Title: LIM domain-containing protein unc-95 (unc-95) in Caenorhabditis elegans

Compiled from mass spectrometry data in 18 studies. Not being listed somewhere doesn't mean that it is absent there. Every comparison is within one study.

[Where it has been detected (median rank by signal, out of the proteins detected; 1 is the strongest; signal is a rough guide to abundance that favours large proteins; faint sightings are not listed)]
  whole organism: no. 1300 of 4500 (5 studies, 550 to 2200)
  whole body: no. 1700 of 5200 (6 studies, 1100 to 2500)
  L4 larva: no. 2100 of 6000 (1 study)
  young adult: no. 2000 of 5200 (2 studies, 1200 to 2800)
  whole animal: no. 2300 of 5000 (3 studies, 1200 to 2700)
  gravid adult: no. 2200 of 3400 (1 study)

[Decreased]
  insoluble protein aggregates from Caenorhabditis elegans; day 6 vs day 0, wild type: 2.2-fold (n=3)